## TG 18:3_34:1

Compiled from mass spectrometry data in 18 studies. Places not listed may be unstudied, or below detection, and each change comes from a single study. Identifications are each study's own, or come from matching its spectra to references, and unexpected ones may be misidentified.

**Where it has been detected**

blood plasma (Homo sapiens)	4 studies
liver (Mus musculus)	2 studies
blood plasma (Mus musculus)	2 studies
blood serum (Bos taurus)	1 study
blood serum (Homo sapiens)	1 study
umbilical cord blood plasma (Homo sapiens)	1 study
MCF-7 cells (Homo sapiens)	1 study
T-47D cells (Homo sapiens)	1 study
A549 cells (Homo sapiens)	1 study
T3M4 cells (Homo sapiens)	1 study
liver tumor (Mus musculus)	1 study
white adipose tissue (Myotis lucifugus)	1 study
liver (Rattus norvegicus)	1 study

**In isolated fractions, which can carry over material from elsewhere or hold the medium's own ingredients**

SH-SY5Y cells, endolysosomes (Homo sapiens)	1 study

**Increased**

plasma of mice bearing A375 human melanoma xenografts | long-chain triglyceride ketogenic diet vs control diet | 2.9x (n=11)
plasma of mice bearing A375 human melanoma xenografts | LCT-MCT ketogenic diet vs control diet | 1.9x (n=10)
plasma of mice bearing WM3000 human melanoma xenografts | long-chain triglyceride ketogenic diet vs control diet | 4.9x (n=12)
plasma of mice bearing WM3000 human melanoma xenografts | LCT-MCT ketogenic diet vs control diet | 3.6x (n=12)
plasma of mice bearing WM47 human melanoma xenografts | long-chain triglyceride ketogenic diet vs control diet | 2.2x (n=7)
blood plasma of adult male FVB/NJ mice | streptozotocin-induced diabetes (16 weeks) vs non-diabetic vehicle | 2.2x (n=6)
bone marrow-derived macrophages from male C57BL/6J mice | TLR2 ligand (48 h) vs no ligand, both preloaded with acetylated LDL | 1.6x (n=4)
bone marrow-derived macrophages from male C57BL/6J mice | TLR3 ligand (48 h) vs no ligand, both preloaded with acetylated LDL | 5.6x (n=4)
bone marrow-derived macrophages from male C57BL/6J mice | TLR4 ligand (48 h) vs no ligand, both preloaded with acetylated LDL | 19x (n=4)
bone marrow-derived macrophages from male C57BL/6J mice | TLR7 ligand (48 h) vs no ligand, both preloaded with acetylated LDL | 11x (n=4)
bone marrow-derived macrophages from male C57BL/6J mice | TLR9 ligand (48 h) vs no ligand, both preloaded with acetylated LDL | 2.4x (n=4)
liver of adult male C57BL/6N mice | high fat diet vs control diet, both PBS injected | 4.7x (n=4)
human MCF-7 breast cancer cells | giredestrant (1 nM, 7 days) vs DMSO | 1.9x (n=4)
human MCF-7 breast cancer cells | giredestrant plus palbociclib (7 days) vs DMSO | 3.5x (n=4)